2-Hydroxy-3-methylbutyric acid

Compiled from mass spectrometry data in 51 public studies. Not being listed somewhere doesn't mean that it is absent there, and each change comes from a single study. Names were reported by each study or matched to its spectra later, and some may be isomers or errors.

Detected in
blood plasma (Homo sapiens) [13 studies]
blood serum (Homo sapiens) [10 studies]
cultured cells (Escherichia coli) [2 studies]
feces (Homo sapiens) [2 studies]
blood serum (Mus musculus) [2 studies]
keratinocytes (Homo sapiens) [1 study]
sputum (Homo sapiens) [1 study]
pancreatic cyst fluid (Homo sapiens) [1 study]
blood (Homo sapiens) [1 study]
BeWo cells (Homo sapiens) [1 study]
muscle (Homo sapiens) [1 study]
cerebrospinal fluid (Homo sapiens) [1 study]
urine (Homo sapiens) [1 study]
A549 cells (Homo sapiens) [1 study]
HEK293T cells (Homo sapiens) [1 study]
NIH-3T3 cells (Mus musculus) [1 study]
glioblastoma neurospheres (Mus musculus) [1 study]
placenta (Mus musculus) [1 study]
heart ventricle (Mus musculus) [1 study]
skeletal muscle (Mus musculus) [1 study]
subcutaneous adipose tissue (Mus musculus) [1 study]
liver (Mus musculus) [1 study]
blood plasma (Mus musculus) [1 study]
feces (Mus musculus) [1 study]
feces (Mus musculus with Limosilactobacillus reuteri) [1 study]
amniotic fluid (Rattus norvegicus) [1 study]
blood plasma (Rattus norvegicus) [1 study]
heart (Rattus norvegicus) [1 study]
seed (Vigna unguiculata) [1 study]

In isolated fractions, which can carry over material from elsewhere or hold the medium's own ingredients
BeWo cells, culture medium (Homo sapiens) [1 study]
cultured cells, culture medium (Veillonella parvula) [1 study]

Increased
24 h fasted vs fed, both saline-treated [serum of adult male mice]: 3.6x (n=4)

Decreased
mutant IDH1 (NPAI) vs NPA [neurosphere cultures of primary glioblastoma cells from mice]: quantified only in NPA (n=4)
germinated 24 h (30 °C, 6 h light, 110% water) vs soaked 5 h [seeds of cowpea (Vigna unguiculata)]: 20000x (n=3)